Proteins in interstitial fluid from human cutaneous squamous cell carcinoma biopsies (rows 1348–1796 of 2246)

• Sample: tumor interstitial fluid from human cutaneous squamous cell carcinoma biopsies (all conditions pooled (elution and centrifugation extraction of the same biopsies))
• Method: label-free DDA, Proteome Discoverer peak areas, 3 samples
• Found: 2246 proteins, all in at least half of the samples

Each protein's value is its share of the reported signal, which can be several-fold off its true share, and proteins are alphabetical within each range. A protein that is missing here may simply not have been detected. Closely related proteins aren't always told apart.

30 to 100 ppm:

• A2ML1
• ABCF1
• ACTL6A
• ACTR1B
• ADI1
• AGFG1
• AIP
• AKR1C3
• AKR7A2
• ALAD
• AP2A1
• AP2A2
• AP2B1
• AP3D1
• ARF6
• ARL3
• ARMT1
• ATP6V1H
• BCAP31
• BGN
• BIN1
• BROX
• BUB3
• C1QC
• C1R
• C5
• C8A
• CASP6
• CBFB
• CCDC6
• CD109
• CD2AP
• CDC42BPG
• CFHR2
• CFL2
• CHMP2A
• CHMP4A
• CHMP5
• CHORDC1
• CLIC3
• CLIC5
• CLINT1
• CLNS1A
• CLSTN1
• CLTA
• COA6
• COL14A1
• COL17A1
• COL18A1
• COL4A2
• COPS3
• COPS8
• COX6B1
• CPSF6
• CRYAB
• CRYBG1
• CRYZ
• CSK
• CSNK2B
• CSPG4
• CST6
• CTBP1
• CTNNA2
• CTPS1
• CTSS
• CUL1
• DAZAP1
• DCTPP1
• DDAH2
• DHX15
• DLGAP4
• DNAJA2
• DNAJC7
• DNPH1
• DPY30
• DRG1
• DRG2
• DSC3
• DST
• DUT
• DYNC1I1
• DYNC1LI1
• DYNLT3
• ECHDC1
• ECPAS
• EDNRB
• EEF1E1
• EHD2
• EIF2B1
• ENOPH1
• ERC2
• F12
• FABP3
• FABP6
• FAH
• FAM25G
• FAM98B
• FARSA
• FARSB
• FBLIM1
• FERMT1
• FKBP5
• FLG
• FLII
• FN3KRP
• GBE1
• GGH
• GIT1
• GMPPA
• GNB1
• GNPNAT1
• GOT1L1
• GOT2
• GSK3B
• GSPT2
• GSTM1
• GSTM5
• HBE1
• HEBP1
• HEXB
• HMGA1
• HNRNPH2
• HOPX
• HP1BP3
• HS1BP3
• HSPA4L
• HSPD1
• HSPG2
• IFI35
• IFIT5
• IGHV3-13
• IMPA2
• IMPDH1
• IRF6
• IST1
• KPNA4
• KRT2
• KRTDAP
• LAMC1
• LANCL1
• LBH
• LCP2
• LHPP
• LIMS1
• LRRC47
• LSM6
• LTBP1
• LUC7L2
• LZIC
• MANF
• MAP7
• MAP7D1
• MARS1
• MATR3
• ME1
• METAP1
• MIEN1
• MMP1
• MMP3
• MMP9
• MPI
• MRC1
• MYCBP
• MYL9
• MYLK
• NAA15
• NAPA
• NCKAP1
• NDUFAB1
• NIBAN1
• NID1
• NIT1
• NMI
• NOL3
• NRBP1
• NT5C
• NT5C2
• NTN1
• NUBP1
• NUCB1
• OAS3
• OGA
• OXSR1
• PABPC4
• PALLD
• PARP1
• PARVA
• PDXDC1
• PGLYRP2
• PICALM
• PKP1
• PON1
• PPIL1
• PPM1G
• PPP1CC
• PPP2R5E
• PPP3CA
• PPP5C
• PRKACA
• PRPF40A
• PRPS1
• PRPSAP2
• PSMB5
• PSMG1
• PTPN11
• PUDP
• QNG1
• RBM25
• RBM3
• RCSD1
• RENBP
• RMDN1
• RNF213
• RPE
• RPL24
• RSL1D1
• RUVBL2
• RWDD1
• SEC14L2
• SEC23B
• SEC24C
• SEC31A
• SEPTIN10
• SERPINA6
• SERPIND1
• SF3A1
• SF3B3
• SGTA
• SH3BP1
• SMNDC1
• SMU1
• SNRNP70
• SNRPB2
• SNX9
• SORD
• SP100
• SRP54
• SRP72
• SRRT
• ST14
• STARD5
• STAT2
• STK24
• SUGT1
• SWAP70
• TATDN1
• THBS2
• THRAP3
• TIPRL
• TNFAIP8
• TOP2A
• TPD52L1
• TPM2
• TPPP3
• TRAPPC3
• TUT7
• TXNRD1
• UAP1
• UBFD1
• UBLCP1
• UFD1
• UMPS
• UPP1
• USP15
• VCAN
• VPS35L
• VPS4A
• VPS4B
• WASF2
• WDR35
• WDR77
• XRN2
• ZNF185
• ZNF207
• ZZEF1

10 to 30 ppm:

• ABI1
• ACAP2
• ACO2
• ACTBL2
• ACYP1
• ADAR
• ADISSP
• ADPRS
• AEBP1
• AHCYL1
• AKAP9
• ALDH1A3
• AP3M1
• APOL1
• ARHGAP17
• ARHGAP25
• ARHGEF1
• ATG7
• ATXN2L
• BDH2
• BICD2
• BIN2
• BPI
• C2
• C4BPA
• C8B
• C8G
• CA12
• CALB2
• CANX
• CASP8
• CD5L
• CDH3
• CDK5RAP3
• CHMP1A
• CHMP1B
• CNPY2
• COL6A1
• COPS7A
• CORO7
• CPOX
• CS
• CSRP2
• CUL3
• CYB5R2
• CYGB
• DCTN5
• DERA
• DFFA
• DYNLT1
• EHD3
• EIF4EBP2
• EPN1
• ERI3
• ESRP1
• F11R
• FAM107B
• FIS1
• FNBP1
• FUBP3
• GAA
• GALE
• GGPS1
• GIGYF2
• GMDS
• GNPDA2
• GSDMA
• GSDME
• GSTM3
• H1-10
• HDAC2
• HGS
• HTT
• HUWE1
• HYOU1
• IDI1
• IGKV1-8
• ILK
• ITPK1
• KIF11
• KIZ
• KLK7
• LAMB1
• LARP1
• LBP
• LIN7C
• LMCD1
• LMNB1
• LSM12
• LSM8
• MACF1
• MAPK3
• MCAM
• MESD
• MVD
• MYG1
• NHLRC2
• NUDCD1
• NUDT1
• OGFR
• OSBP
• OVCA2
• PAIP1
• PATJ
• PCP4L1
• PFKM
• PHGDH
• PKP3
• PLAA
• PLBD1
• PLEKHO2
• PPAT
• PPM1A
• PPP1R18
• PPP2R2A
• PPP2R5D
• PPP4C
• PRMT5
• PSME4
• PSMG2
• PSPC1
• PURB
• PXN
• QDPR
• RBM12
• RBM20
• RBM39
• RBM4
• RIGI
• RRM1
• RRM2B
• RUVBL1
• SAMD9
• SCFD1
• SCRN2
• SDC4
• SEC22B
• SEC24D
• SERPINA7
• SF3B5
• SH3GLB1
• SH3PXD2A
• SH3PXD2B
• SNRPA1
• SPTBN1
• SRP68
• SRSF11
• SSRP1
• STK39
• SZRD1
• TCEAL3
• TCP11L1
• TKFC
• TOLLIP
• TRIM16
• TRIM21
• TRIM25
• TTC1
• TXLNA
• TXNDC12
• UBA5
• UBE3C
• UBQLN2
• UCHL5
• UFL1
• UNC45A
• UROD
• USP7
• VPS25
• VPS33B
• VWF
• WDFY1
• WDR44
• ZPR1